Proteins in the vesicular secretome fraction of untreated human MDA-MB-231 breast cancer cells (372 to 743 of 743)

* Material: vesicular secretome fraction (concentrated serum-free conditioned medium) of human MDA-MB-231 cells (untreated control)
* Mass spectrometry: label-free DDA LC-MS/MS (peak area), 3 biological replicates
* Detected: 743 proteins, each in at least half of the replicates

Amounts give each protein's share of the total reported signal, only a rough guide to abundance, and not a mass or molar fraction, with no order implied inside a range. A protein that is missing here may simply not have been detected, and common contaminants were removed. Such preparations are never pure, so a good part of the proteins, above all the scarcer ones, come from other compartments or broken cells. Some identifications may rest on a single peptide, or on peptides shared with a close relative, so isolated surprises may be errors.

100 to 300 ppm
{"symbol": "ACO1", "accession": "P21399"}
{"symbol": "ACOT1", "accession": "Q86TX2"}
{"symbol": "ACTN1", "accession": "P12814"}
{"symbol": "ALYREF", "accession": "Q86V81"}
{"symbol": "AP3D1", "accession": "O14617"}
{"symbol": "ARCN1", "accession": "P48444"}
{"symbol": "ARPC1B", "accession": "O15143"}
{"symbol": "ARPC5", "accession": "O15511"}
{"symbol": "ARPC5L", "accession": "Q9BPX5"}
{"symbol": "ASNS", "accession": "P08243"}
{"symbol": "AXL", "accession": "P30530"}
{"symbol": "B4GALT1", "accession": "P15291"}
{"symbol": "BCCIP", "accession": "Q9P287"}
{"symbol": "BCL2L2", "accession": "Q92843"}
{"symbol": "BMP1", "accession": "P13497"}
{"symbol": "CALR", "accession": "P27797"}
{"symbol": "CAPN1", "accession": "P07384"}
{"symbol": "CBR3", "accession": "O75828"}
{"symbol": "CCN2", "accession": "P29279"}
{"symbol": "CEMIP", "accession": "Q8WUJ3"}
{"symbol": "CHMP5", "accession": "Q9NZZ3"}
{"symbol": "CLINT1", "accession": "Q14677"}
{"symbol": "CMPK1", "accession": "P30085"}
{"symbol": "CNDP2", "accession": "Q96KP4"}
{"symbol": "CNN2", "accession": "Q99439"}
{"symbol": "COL4A2", "accession": "P08572"}
{"symbol": "CSTB", "accession": "P04080"}
{"symbol": "CSTF3", "accession": "Q12996"}
{"symbol": "DCTN2", "accession": "Q13561"}
{"symbol": "DEK", "accession": "P35659"}
{"symbol": "DHX9", "accession": "Q08211"}
{"symbol": "DKK1", "accession": "O94907"}
{"symbol": "DNAJC7", "accession": "Q99615"}
{"symbol": "DNAJC9", "accession": "Q8WXX5"}
{"symbol": "ECHDC1", "accession": "Q9NTX5"}
{"symbol": "ECHS1", "accession": "P30084"}
{"symbol": "EDF1", "accession": "O60869"}
{"symbol": "EFHD2", "accession": "Q96C19"}
{"symbol": "EHD1", "accession": "Q9H4M9"}
{"symbol": "EIF1AY", "accession": "O14602"}
{"symbol": "EIF3G", "accession": "O75821"}
{"symbol": "EIF3J", "accession": "O75822"}
{"symbol": "EIF4B", "accession": "P23588"}
{"symbol": "EIF5", "accession": "P55010"}
{"symbol": "ELAVL1", "accession": "Q15717"}
{"symbol": "ETFA", "accession": "P13804"}
{"symbol": "FAM3C", "accession": "Q92520"}
{"symbol": "FH", "accession": "P07954"}
{"symbol": "FKBP1A", "accession": "P62942"}
{"symbol": "FKBP4", "accession": "Q02790"}
{"symbol": "FLNC", "accession": "Q14315"}
{"symbol": "FSCN1", "accession": "Q16658"}
{"symbol": "G3BP1", "accession": "Q13283"}
{"symbol": "G6PD", "accession": "P11413"}
{"symbol": "GLA", "accession": "P06280"}
{"symbol": "GM2A", "accession": "P17900"}
{"symbol": "GPI", "accession": "P06744"}
{"symbol": "GTF2F1", "accession": "P35269"}
{"symbol": "H1-0", "accession": "P07305"}
{"symbol": "HADH", "accession": "Q16836"}
{"symbol": "HLA-C", "accession": "P10321"}
{"symbol": "HNRNPA3", "accession": "P51991"}
{"symbol": "HNRNPC", "accession": "P07910"}
{"symbol": "HSPA4", "accession": "P34932"}
{"symbol": "IGFBP1", "accession": "P08833"}
{"symbol": "INHBA", "accession": "P08476"}
{"symbol": "IPO5", "accession": "O00410"}
{"symbol": "KARS1", "accession": "Q15046"}
{"symbol": "KHDRBS1", "accession": "Q07666"}
{"symbol": "KPNB1", "accession": "Q14974"}
{"symbol": "LAMB3", "accession": "Q13751"}
{"symbol": "LDLR", "accession": "P01130"}
{"symbol": "LMNB1", "accession": "P20700"}
{"symbol": "LMNB2", "accession": "Q03252"}
{"symbol": "LRRC47", "accession": "Q8N1G4"}
{"symbol": "LTBP2", "accession": "Q14767"}
{"symbol": "LYPLA2", "accession": "O95372"}
{"symbol": "MAPRE1", "accession": "Q15691"}
{"symbol": "MARCKS", "accession": "P29966"}
{"symbol": "MARCKSL1", "accession": "P49006"}
{"symbol": "MMP1", "accession": "P03956"}
{"symbol": "MRTO4", "accession": "Q9UKD2"}
{"symbol": "NANS", "accession": "Q9NR45"}
{"symbol": "NAP1L4", "accession": "Q99733"}
{"symbol": "NAPA", "accession": "P54920"}
{"symbol": "NDRG1", "accession": "Q92597"}
{"symbol": "NHERF1", "accession": "O14745"}
{"symbol": "NIBAN2", "accession": "Q96TA1"}
{"symbol": "NONO", "accession": "Q15233"}
{"symbol": "NTN4", "accession": "Q9HB63"}
{"symbol": "NUDT15", "accession": "Q9NV35"}
{"symbol": "PA2G4", "accession": "Q9UQ80"}
{"symbol": "PAK2", "accession": "Q13177"}
{"symbol": "PARK7", "accession": "Q99497"}
{"symbol": "PCDHB16", "accession": "Q9NRJ7"}
{"symbol": "PCK2", "accession": "Q16822"}
{"symbol": "PCMT1", "accession": "P22061"}
{"symbol": "PCOLCE", "accession": "Q15113"}
{"symbol": "PDIA3", "accession": "P30101"}
{"symbol": "PDLIM5", "accession": "Q96HC4"}
{"symbol": "PDS5A", "accession": "Q29RF7"}
{"symbol": "PGD", "accession": "P52209"}
{"symbol": "PGM1", "accession": "P36871"}
{"symbol": "PGM2", "accession": "Q96G03"}
{"symbol": "PHGDH", "accession": "O43175"}
{"symbol": "PICALM", "accession": "Q13492"}
{"symbol": "PLAA", "accession": "Q9Y263"}
{"symbol": "PLEC", "accession": "Q15149"}
{"symbol": "PLOD2", "accession": "O00469"}
{"symbol": "PRDX2", "accession": "P32119"}
{"symbol": "PRDX3", "accession": "P30048"}
{"symbol": "PRMT1", "accession": "Q99873"}
{"symbol": "PSMD4", "accession": "P55036"}
{"symbol": "PSMD5", "accession": "Q16401"}
{"symbol": "PTGES3", "accession": "Q15185"}
{"symbol": "RAB13", "accession": "P51153"}
{"symbol": "RAB1A", "accession": "P62820"}
{"symbol": "RAB7A", "accession": "P51149"}
{"symbol": "RAB8A", "accession": "P61006"}
{"symbol": "RANGAP1", "accession": "P46060"}
{"symbol": "RARS1", "accession": "P54136"}
{"symbol": "RHOA", "accession": "P61586"}
{"symbol": "RPL6", "accession": "Q02878"}
{"symbol": "RPS20", "accession": "P60866"}
{"symbol": "RPS28", "accession": "P62857"}
{"symbol": "RPS3A", "accession": "P61247"}
{"symbol": "SARNP", "accession": "P82979"}
{"symbol": "SCFD1", "accession": "Q8WVM8"}
{"symbol": "SDF4", "accession": "Q9BRK5"}
{"symbol": "SEPTIN11", "accession": "Q9NVA2"}
{"symbol": "SMOC1", "accession": "Q9H4F8"}
{"symbol": "SND1", "accession": "Q7KZF4"}
{"symbol": "SRM", "accession": "P19623"}
{"symbol": "SRP14", "accession": "P37108"}
{"symbol": "SRSF1", "accession": "Q07955"}
{"symbol": "STRAP", "accession": "Q9Y3F4"}
{"symbol": "SUPT16H", "accession": "Q9Y5B9"}
{"symbol": "TAF15", "accession": "Q92804"}
{"symbol": "TCOF1", "accession": "Q13428"}
{"symbol": "TIMP2", "accession": "P16035"}
{"symbol": "TIPRL", "accession": "O75663"}
{"symbol": "TLN1", "accession": "Q9Y490"}
{"symbol": "TMPO", "accession": "P42166"}
{"symbol": "TOMM34", "accession": "Q15785"}
{"symbol": "TOMM70", "accession": "O94826"}
{"symbol": "TPM1", "accession": "P09493"}
{"symbol": "TPM2", "accession": "P07951"}
{"symbol": "TPM4", "accession": "P67936"}
{"symbol": "TTN", "accession": "Q8WZ42"}
{"symbol": "UBAP2L", "accession": "Q14157"}
{"symbol": "UBE2L3", "accession": "P68036"}
{"symbol": "UBE2M", "accession": "P61081"}
{"symbol": "UCHL3", "accession": "P15374"}
{"symbol": "UGDH", "accession": "O60701"}
{"symbol": "USO1", "accession": "O60763"}
{"symbol": "VARS1", "accession": "P26640"}
{"symbol": "VASP", "accession": "P50552"}
{"symbol": "VCP", "accession": "P55072"}
{"symbol": "WARS1", "accession": "P23381"}
{"symbol": "ZYX", "accession": "Q15942"}

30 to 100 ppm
{"symbol": "AARS1", "protein_id": "P49588"}
{"symbol": "ACP1", "protein_id": "P24666"}
{"symbol": "ADAM9", "protein_id": "Q13443"}
{"symbol": "ADAMTS15", "protein_id": "Q8TE58"}
{"symbol": "AP2A1", "protein_id": "O95782"}
{"symbol": "APEX1", "protein_id": "P27695"}
{"symbol": "APOE", "protein_id": "P02649"}
{"symbol": "ARPC2", "protein_id": "O15144"}
{"symbol": "ATIC", "protein_id": "P31939"}
{"symbol": "CALB2", "protein_id": "P22676"}
{"symbol": "CALM1", "protein_id": "P0DP23"}
{"symbol": "CALU", "protein_id": "O43852"}
{"symbol": "CBX5", "protein_id": "P45973"}
{"symbol": "CCDC124", "protein_id": "Q96CT7"}
{"symbol": "CCT3", "protein_id": "P49368"}
{"symbol": "CFB", "protein_id": "P00751"}
{"symbol": "CNN3", "protein_id": "Q15417"}
{"symbol": "CTR9", "protein_id": "Q6PD62"}
{"symbol": "CTSH", "protein_id": "P09668"}
{"symbol": "CTSZ", "protein_id": "Q9UBR2"}
{"symbol": "CYCS", "protein_id": "P99999"}
{"symbol": "DAG1", "protein_id": "Q14118"}
{"symbol": "DARS1", "protein_id": "P14868"}
{"symbol": "DCTN1", "protein_id": "Q14203"}
{"symbol": "DDX1", "protein_id": "Q92499"}
{"symbol": "DDX17", "protein_id": "Q92841"}
{"symbol": "DDX5", "protein_id": "P17844"}
{"symbol": "DES", "protein_id": "P17661"}
{"symbol": "DKC1", "protein_id": "O60832"}
{"symbol": "DPYSL3", "protein_id": "Q14195"}
{"symbol": "DSTN", "protein_id": "P60981"}
{"symbol": "DTD1", "protein_id": "Q8TEA8"}
{"symbol": "DTD2", "protein_id": "Q96FN9"}
{"symbol": "DTYMK", "protein_id": "P23919"}
{"symbol": "DUSP23", "protein_id": "Q9BVJ7"}
{"symbol": "EIF2S3", "protein_id": "P41091"}
{"symbol": "EIF3C", "protein_id": "Q99613"}
{"symbol": "EIF3I", "protein_id": "Q13347"}
{"symbol": "EIF3L", "protein_id": "Q9Y262"}
{"symbol": "EIF4G1", "protein_id": "Q04637"}
{"symbol": "ENAH", "protein_id": "Q8N8S7"}
{"symbol": "FAM50A", "protein_id": "Q14320"}
{"symbol": "FAM98B", "protein_id": "Q52LJ0"}
{"symbol": "FDPS", "protein_id": "P14324"}
{"symbol": "FERMT2", "protein_id": "Q96AC1"}
{"symbol": "FLNB", "protein_id": "O75369"}
{"symbol": "FNBP1", "protein_id": "Q96RU3"}
{"symbol": "G3BP2", "protein_id": "Q9UN86"}
{"symbol": "GALNT2", "protein_id": "Q10471"}
{"symbol": "GAP43", "protein_id": "P17677"}
{"symbol": "GART", "protein_id": "P22102"}
{"symbol": "GATD3B", "protein_id": "A0A0B4J2D5"}
{"symbol": "GBE1", "protein_id": "Q04446"}
{"symbol": "GBP1", "protein_id": "P32455"}
{"symbol": "GBP2", "protein_id": "P32456"}
{"symbol": "GFPT1", "protein_id": "Q06210"}
{"symbol": "GLO1", "protein_id": "Q04760"}
{"symbol": "GPC1", "protein_id": "P35052"}
{"symbol": "GRN", "protein_id": "P28799"}
{"symbol": "GSN", "protein_id": "P06396"}
{"symbol": "GSPT1", "protein_id": "P15170"}
{"symbol": "H1-10", "protein_id": "Q92522"}
{"symbol": "HARS1", "protein_id": "P12081"}
{"symbol": "HDGFL2", "protein_id": "Q7Z4V5"}
{"symbol": "HEBP1", "protein_id": "Q9NRV9"}
{"symbol": "HPRT1", "protein_id": "P00492"}
{"symbol": "HSPA4L", "protein_id": "O95757"}
{"symbol": "HTRA1", "protein_id": "Q92743"}
{"symbol": "ILF2", "protein_id": "Q12905"}
{"symbol": "JPT1", "protein_id": "Q9UK76"}
{"symbol": "KHSRP", "protein_id": "Q92945"}
{"symbol": "KIAA0319L", "protein_id": "Q8IZA0"}
{"symbol": "LAMC1", "protein_id": "P11047"}
{"symbol": "LARP7", "protein_id": "Q4G0J3"}
{"symbol": "MACROH2A1", "protein_id": "O75367"}
{"symbol": "MATR3", "protein_id": "P43243"}
{"symbol": "MET", "protein_id": "P08581"}
{"symbol": "MTHFD1", "protein_id": "P11586"}
{"symbol": "MYH10", "protein_id": "P35580"}
{"symbol": "MYL1", "protein_id": "P05976"}
{"symbol": "MYL3", "protein_id": "P08590"}
{"symbol": "NOG", "protein_id": "Q13253"}
{"symbol": "NQO1", "protein_id": "P15559"}
{"symbol": "NSFL1C", "protein_id": "Q9UNZ2"}
{"symbol": "NUDC", "protein_id": "Q9Y266"}
{"symbol": "P4HB", "protein_id": "P07237"}
{"symbol": "PABPC1L", "protein_id": "Q4VXU2"}
{"symbol": "PAFAH1B1", "protein_id": "P43034"}
{"symbol": "PAFAH1B3", "protein_id": "Q15102"}
{"symbol": "PC", "protein_id": "P11498"}
{"symbol": "PCDHB13", "protein_id": "Q9Y5F0"}
{"symbol": "PCNA", "protein_id": "P12004"}
{"symbol": "PDAP1", "protein_id": "Q13442"}
{"symbol": "PDCD6IP", "protein_id": "Q8WUM4"}
{"symbol": "PDGFRL", "protein_id": "Q15198"}
{"symbol": "PDIA4", "protein_id": "P13667"}
{"symbol": "PLAU", "protein_id": "P00749"}
{"symbol": "PLS1", "protein_id": "Q14651"}
{"symbol": "PMM2", "protein_id": "O15305"}
{"symbol": "PPA2", "protein_id": "Q9H2U2"}
{"symbol": "PPIH", "protein_id": "O43447"}
{"symbol": "PPME1", "protein_id": "Q9Y570"}
{"symbol": "PPP2R5D", "protein_id": "Q14738"}
{"symbol": "PPP5C", "protein_id": "P53041"}
{"symbol": "PRKCSH", "protein_id": "P14314"}
{"symbol": "PSMA7", "protein_id": "O14818"}
{"symbol": "PSMD2", "protein_id": "Q13200"}
{"symbol": "PTPN11", "protein_id": "Q06124"}
{"symbol": "QARS1", "protein_id": "P47897"}
{"symbol": "RAB11B", "protein_id": "Q15907"}
{"symbol": "RBBP6", "protein_id": "Q7Z6E9"}
{"symbol": "RGMB", "protein_id": "Q6NW40"}
{"symbol": "RNASEH2A", "protein_id": "O75792"}
{"symbol": "RPA2", "protein_id": "P15927"}
{"symbol": "RPL27", "protein_id": "P61353"}
{"symbol": "RPL5", "protein_id": "P46777"}
{"symbol": "RPRD1B", "protein_id": "Q9NQG5"}
{"symbol": "RPS3", "protein_id": "P23396"}
{"symbol": "RRBP1", "protein_id": "Q9P2E9"}
{"symbol": "S100A16", "protein_id": "Q96FQ6"}
{"symbol": "SAE1", "protein_id": "Q9UBE0"}
{"symbol": "SCPEP1", "protein_id": "Q9HB40"}
{"symbol": "SEC22B", "protein_id": "O75396"}
{"symbol": "SET", "protein_id": "Q01105"}
{"symbol": "SF3B1", "protein_id": "O75533"}
{"symbol": "SF3B2", "protein_id": "Q13435"}
{"symbol": "SGTA", "protein_id": "O43765"}
{"symbol": "SHMT2", "protein_id": "P34897"}
{"symbol": "SMU1", "protein_id": "Q2TAY7"}
{"symbol": "SNRNP70", "protein_id": "P08621"}
{"symbol": "SNRPB", "protein_id": "P14678"}
{"symbol": "SPR", "protein_id": "P35270"}
{"symbol": "SPTBN1", "protein_id": "Q01082"}
{"symbol": "SRI", "protein_id": "P30626"}
{"symbol": "SRP72", "protein_id": "O76094"}
{"symbol": "SRSF3", "protein_id": "P84103"}
{"symbol": "SUGT1", "protein_id": "Q9Y2Z0"}
{"symbol": "TBCA", "protein_id": "O75347"}
{"symbol": "TCEA1", "protein_id": "P23193"}
{"symbol": "TNPO1", "protein_id": "Q92973"}
{"symbol": "TOR1B", "protein_id": "O14657"}
{"symbol": "TPD52", "protein_id": "P55327"}
{"symbol": "TSG101", "protein_id": "Q99816"}
{"symbol": "TTC1", "protein_id": "Q99614"}
{"symbol": "TUFM", "protein_id": "P49411"}
{"symbol": "UBE2V2", "protein_id": "Q15819"}
{"symbol": "VAPA", "protein_id": "Q9P0L0"}
{"symbol": "VBP1", "protein_id": "P61758"}
{"symbol": "VCAN", "protein_id": "P13611"}
{"symbol": "VCL", "protein_id": "P18206"}
{"symbol": "VPS26A", "protein_id": "O75436"}
{"symbol": "VPS29", "protein_id": "Q9UBQ0"}

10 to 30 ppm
{"gene": "ALDH9A1", "accession": "P49189"}
{"gene": "AP1B1", "accession": "Q10567"}
{"gene": "AP2B1", "accession": "P63010"}
{"gene": "CAPZB", "accession": "P47756"}
{"gene": "CBX3", "accession": "Q13185"}
{"gene": "CDH11", "accession": "P55287"}
{"gene": "CHMP4A", "accession": "Q9BY43"}
{"gene": "COL2A1", "accession": "P02458"}
{"gene": "CUL4B", "accession": "Q13620"}
{"gene": "DIAPH1", "accession": "O60610"}
{"gene": "DNMT1", "accession": "P26358"}
{"gene": "EIF4G2", "accession": "P78344"}
{"gene": "ERP29", "accession": "P30040"}
{"gene": "ETF1", "accession": "P62495"}
{"gene": "FBN2", "accession": "P35556"}
{"gene": "GOLM1", "accession": "Q8NBJ4"}
{"gene": "GOT2", "accession": "P00505"}
{"gene": "HDGFL3", "accession": "Q9Y3E1"}
{"gene": "HMGA2", "accession": "P52926"}
{"gene": "HMOX1", "accession": "P09601"}
{"gene": "ICAM1", "accession": "P05362"}
{"gene": "JPT2", "accession": "Q9H910"}
{"gene": "JUP", "accession": "P14923"}
{"gene": "LARS1", "accession": "Q9P2J5"}
{"gene": "LRRFIP1", "accession": "Q32MZ4"}
{"gene": "MAP1B", "accession": "P46821"}
{"gene": "MDK", "accession": "P21741"}
{"gene": "MINPP1", "accession": "Q9UNW1"}
{"gene": "MPZL1", "accession": "O95297"}
{"gene": "MYH11", "accession": "P35749"}
{"gene": "NIT1", "accession": "Q86X76"}
{"gene": "OLFML2A", "accession": "Q68BL7"}
{"gene": "OS9", "accession": "Q13438"}
{"gene": "OXCT1", "accession": "P55809"}
{"gene": "PGLS", "accession": "O95336"}
{"gene": "PPM1G", "accession": "O15355"}
{"gene": "PRPF3", "accession": "O43395"}
{"gene": "PRPF8", "accession": "Q6P2Q9"}
{"gene": "PTPN1", "accession": "P18031"}
{"gene": "RPA1", "accession": "P27694"}
{"gene": "SAR1B", "accession": "Q9Y6B6"}
{"gene": "SF3A1", "accession": "Q15459"}
{"gene": "SF3B4", "accession": "Q15427"}
{"gene": "SNRPA", "accession": "P09012"}
{"gene": "SNX2", "accession": "O60749"}
{"gene": "STXBP1", "accession": "P61764"}
{"gene": "TBL1X", "accession": "O60907"}
{"gene": "TBL1XR1", "accession": "Q9BZK7"}
{"gene": "THOP1", "accession": "P52888"}
{"gene": "TPR", "accession": "P12270"}
{"gene": "TRIP10", "accession": "Q15642"}
{"gene": "TXNDC5", "accession": "Q8NBS9"}
{"gene": "TXNL1", "accession": "O43396"}
{"gene": "UBLCP1", "accession": "Q8WVY7"}
{"gene": "XPNPEP1", "accession": "Q9NQW7"}

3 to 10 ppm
{"symbol": "ACBD3", "protein_id": "Q9H3P7"}
{"symbol": "BIN1", "protein_id": "O00499"}
{"symbol": "GSTO1", "protein_id": "P78417"}
{"symbol": "PPP3CA", "protein_id": "Q08209"}
{"symbol": "PSMD3", "protein_id": "O43242"}